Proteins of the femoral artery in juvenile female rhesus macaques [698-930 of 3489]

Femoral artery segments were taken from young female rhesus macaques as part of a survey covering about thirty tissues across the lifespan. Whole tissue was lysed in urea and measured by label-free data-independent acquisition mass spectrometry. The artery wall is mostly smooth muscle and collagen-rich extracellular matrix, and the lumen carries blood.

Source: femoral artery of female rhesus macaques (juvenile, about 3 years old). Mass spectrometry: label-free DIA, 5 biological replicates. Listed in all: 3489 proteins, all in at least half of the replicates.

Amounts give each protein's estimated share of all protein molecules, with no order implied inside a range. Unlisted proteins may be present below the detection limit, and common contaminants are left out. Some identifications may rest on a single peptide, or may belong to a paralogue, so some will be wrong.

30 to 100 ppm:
Immunglobulin light chain variable region (A0A0H4LVA9); A0A1D5Q2C4; A0A1D5Q656; A0A1D5Q808; A0A1D5QCM6; A0A1D5QD84; A0A1D5QEI2; A0A1D5QLQ2; A0A1D5QNP8; A0A1D5QPJ7; A0A1D5QW22; A0A1D5QWN7; A0A1D5QYM6; A0A1D5QZ96; A0A1D5R3V0; A0A1D5R4Q7; A0A1D5R8D1; A0A1D5R9A4; A0A1D5RC94; A0A1D5REJ0; A0A1D5REY6.
A0A1D5RJN2; A0A1D5RKT6; A0A1D5RL54; Immunglobulin light chain variable region (A0A1Z2TI00); Actin related protein 1B (ACTR1B); aldehyde dehydrogenase (NAD(+)) (ALDH1A1); AP-2 complex subunit sigma (AP2S1); Apolipoprotein C-I, basic form (APOC1B); Apolipoprotein C-II (APOC2); Rho GDP dissociation inhibitor beta (ARHGDIB); Sodium/potassium-transporting ATPase subunit alpha (ATP1A2); Calcium-transporting ATPase (ATP2B1); Calcium-transporting ATPase (ATP2B4); ATP synthase subunit b (ATP5F1); ATP synthase F(0) complex subunit e, mitochondrial (ATP5I); Beta-2-microglobulin (B2M); Cullin associated and neddylation dissociated 1 (CAND1); Calcium-regulated heat-stable protein 1 (CARHSP1); Caveolin (CAV2); T-complex protein 1 subunit beta (CCT2); CD44 antigen (CD44).
Cytidine deaminase (CDA); Hsp90 co-chaperone Cdc37 (CDC37); Complement factor H (CFH); Clathrin light chain (CLTA); Ceruloplasmin (CP); Copine-3 (CPNE3); Ketimine reductase mu-crystallin (CRYM); Chondroitin sulfate proteoglycan 4 (CSPG4); Beta-catenin-like protein 1 (CTNNBL1); CTTNBP2 N-terminal like (CTTNBP2NL); Acyl-CoA-binding protein (DBI); RNA helicase (DDX17); DnaJ heat shock protein family (Hsp40) member B4 (DNAJB4); Protein EFR3 homolog A (EFR3A); Adenosylhomocysteinase (EGK_01062); Small ribosomal subunit protein eS10 (EGK_02871); Integrin alpha-7 (EGK_03765); Ig-like domain-containing protein (EGK_05707); Vasodilator-stimulated phosphoprotein (EGK_10759); Sushi domain containing 5 (EGK_12180); Protein KNP-I (EGK_13188).
Carbonyl reductase (NADPH) (EGK_13264); Zinc finger CCCH-type antiviral protein 1 (EGK_14184); Complement factor B (EGK_14738); Small ribosomal subunit protein uS13 (EGK_14778); Phosphopentomutase (EGK_15643); Complement component C7 (EGK_16447); F-actin cross-linking protein (EGK_18319); Eukaryotic translation initiation factor 5A (EIF5A); Endoplasmic reticulum resident protein 29 (ERP29); Electron transfer flavoprotein subunit alpha (ETFA); F6S4I0; F6SSZ5; F6T0Z6; F6TLV2; F6TSQ5; F6UVF4; F6WEF0; F6WHL1; F6Y7M3; F7A9S3; F7DV12.
F7ERJ8; F7FGC5; F7FKY6; 40S ribosomal protein S25 (F7FNK7); F7G702; F7HH64; F7HKR1; F7HUG3; Filamin-binding LIM protein 1 (FBLIM1); Fibrillarin like 1 (FBLL1); Claudin (FIS1); peptidylprolyl isomerase (FKBP1A); peptidylprolyl isomerase (FKBP2); Glyoxalase domain-containing protein 4 (GLOD4); G protein subunit beta 1 (GNB1); Guanine nucleotide-binding protein-like 1 (GNL1); Growth factor receptor-bound protein 2 (GRB2); Glutathione S-transferase (GSTM2); H1.5 linker histone, cluster member (H1-5); H9H423; Heat shock 70 kDa protein 4 (HSPA4).
Isocitrate dehydrogenase [NAD] subunit, mitochondrial (IDH3G); Inositol-1-monophosphatase (IMPA1); Integrin alpha-5 (ITGA5); Inter-alpha-trypsin inhibitor heavy chain H1 (ITIH1); Inter-alpha-trypsin inhibitor heavy chain 4 (ITIH4); Far upstream element-binding protein 2 (KHSRP); Kininogen 1 (KNG1); small monomeric GTPase (KRAS); Ubiquinol-cytochrome c reductase hinge protein (LOC708660); Prolow-density lipoprotein receptor-related protein 1 (LRP1); Leucine-rich repeat-containing protein 47 (LRRC47); Amine oxidase (MAOB); L-methionine (R)-S-oxide reductase (MSRB3); Myosin heavy chain 14 (MYH14); N-acetyl-D-glucosamine kinase (NAGK); NADH dehydrogenase [ubiquinone] 1 alpha subcomplex subunit 2 (NDUFA2); NADH dehydrogenase [ubiquinone] flavoprotein 1, mitochondrial (NDUFV1); Omega-amidase NIT2 (NIT2); Non-POU domain-containing octamer-binding protein (NONO); Nucleoporin 133 (NUP133); Ornithine aminotransferase (OAT).
2-oxoglutarate dehydrogenase-like, mitochondrial (OGDHL); Homeodomain interacting protein kinase 1 (OLFML3); Serine/threonine-protein kinase OSR1 (OXSR1); Platelet-activating factor acetylhydrolase IB subunit alpha2 (PAFAH1B2); Profilin (PFN2); Phosphoinositide phospholipase C (PLCH1); Proteolipid protein 2 (PLP2); Serine/threonine-protein phosphatase 2A activator (PTPA); small monomeric GTPase (RAB6A); Ras-related protein Rap-2 (RAP2B); 60S ribosomal protein L13 (RPL13); Large ribosomal subunit protein uL2 (RPL8); Large ribosomal subunit protein P1 (RPLP1); 40S ribosomal protein S8 (RPS8); small monomeric GTPase (SAR1A); Succinate dehydrogenase [ubiquinone] flavoprotein subunit, mitochondrial (SDHA); Succinate dehydrogenase [ubiquinone] iron-sulfur subunit, mitochondrial (SDHB); Septin (SEPTIN11); Septin 9 (SEPTIN9); Serpin B9 (SERPINB9); Serpin family F member 2 (SERPINF2).
Splicing factor proline and glutamine rich (SFPQ); Solute carrier family 2, facilitated glucose transporter member 3 (SLC2A3); Gamma-synuclein (SNCG); U1 small nuclear ribonucleoprotein 70 kDa (SNRNP70); Beta-2-syntrophin (SNTB2); Sorting nexin 18 (SNX18); SPARC-like protein 1 (SPARCL1); Spectrin alpha chain, erythrocytic 1 (SPTA1); Single-stranded DNA-binding protein, mitochondrial (SSBP1); Transcobalamin-2 (TCN2); Testin (TES); Tropomodulin-1 (TMOD1); Tenascin XB (TNXB); Thioredoxin domain-containing protein 17 (TXNDC17); Ubiquitin-fold modifier 1 (UFM1); Ubiquitin carboxyl-terminal hydrolase (USP5); VPS26, retromer complex component A (VPS26A); von Willebrand factor (VWF); X-ray repair cross-complementing protein 6 (XRCC6).

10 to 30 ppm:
A0A1D5Q0P6; A0A1D5Q9Z0; A0A1D5QEL7; A0A1D5QLC1; A0A1D5QMG1; Ig-like domain-containing protein (A0A1D5R940); Alanine--tRNA ligase (AARS1); Actin related protein 1A (ACTR1A); Actin-related protein 2 (ACTR2).
Afamin (AFM); Methylmalonate-semialdehyde/malonate-semialdehyde dehydrogenase [acylating], mitochondrial (ALDH6A1); Atlastin GTPase 3 (ATL3); ATP synthase peripheral stalk subunit d (ATP5PD); C4b-binding protein alpha chain (C4BPA); calcium/calmodulin-dependent protein kinase (CAMK2G); Centrosomal protein 152 (CEP152); CXXC motif containing zinc binding protein (CZIB); Drebrin-like protein (DBNL).
DNA damage-binding protein 1 (DDB1); ATP-dependent RNA helicase (DDX1); Endothelial differentiation-related factor 1 (EDF1); Scaffold-attachment factor A2 (EGK_06100); Ribosomal protein (EGK_14818); Lysyl oxidase homolog (EGK_16782); Acylphosphatase (EGK_18389); RNA helicase (EIF4A2); Eukaryotic translation initiation factor 6 (EIF6).
Endonuclease domain containing 1 (ENDOD1); F7GNS6; F7GRK4; F7HQ21; glycogenin glucosyltransferase (GYG1); Ig-like domain-containing protein (H9H523); Lysine--tRNA ligase (KARS); LIM domain containing preferred translocation partner in lipoma (LPP); Latent-transforming growth factor beta-binding protein 1 (LTBP1).
Myoferlin (MYOF); NADH dehydrogenase [ubiquinone] iron-sulfur protein 5 (NDUFS5); Adaptin ear-binding coat-associated protein 1 (NECAP1); Neuroplastin (NPTN); Succinyl-CoA:3-ketoacid-coenzyme A transferase (OXCT1); Platelet-activating factor acetylhydrolase IB subunit alpha (PAFAH1B1); Pro-apoptotic WT1 regulator (PAWR); Procollagen C-endopeptidase enhancer 1 (PCOLCE); Astrocytic phosphoprotein PEA-15 (PEA15).
Peroxisome biogenesis factor 10 (PEX10); Prolyl endopeptidase (PREP); cGMP-dependent protein kinase (PRKG1); Dihydropteridine reductase (QDPR); RAB2A, member RAS onco family (RAB2A); Serine hydrolase RBBP9 (RBBP9); Ras homolog family member A (RHOA); Rho-associated protein kinase (ROCK1); 60S ribosomal protein L27 (RPL27).
60S ribosomal protein L6 (RPL6); Large ribosomal subunit protein uL30 (RPL7); 60S ribosomal protein L7a (RPL7A); Small ribosomal subunit protein eS19 (RPS19); Heparin cofactor 2 (SERPIND1); Choline transporter-like protein (SLC44A2); Small nuclear ribonucleoprotein-associated protein (SNRPB); Small nuclear ribonucleoprotein Sm D2 (SNRPD2); protein-serine/threonine phosphatase (SSH3).
Thioredoxin-like protein 1 (TXNL1); Up-regulated during skeletal muscle growth protein 5 (USMG5); Ubiquitin carboxyl-terminal hydrolase (USP14); Ubiquitin carboxyl-terminal hydrolase 7 (USP7).